== aat-9 (Amino Acid Transporter), Caenorhabditis elegans [Q9NA91] ==

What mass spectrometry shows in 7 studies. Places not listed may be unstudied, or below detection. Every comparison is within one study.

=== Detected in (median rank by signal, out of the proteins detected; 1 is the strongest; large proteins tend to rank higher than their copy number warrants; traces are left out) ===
* whole body — rank 2800 of 5100 (2 studies, 2700 to 3000)
* whole animal — rank 3600 of 6000 (1 study)
* young adult — rank 3600 of 5400 (1 study)
* whole organism — rank 3600 of 5300 (1 study)

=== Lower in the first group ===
* UV-B (60 mJ/cm2, 6 h) vs mock treatment, in whole L1 larvae of Caenorhabditis elegans lin-52(n771) mutants: 1.5× (n=5)
* daf-2(e1370) vs wild type, both at day 15 of adulthood, in whole adult C. elegans worms: 2.5× (n=4)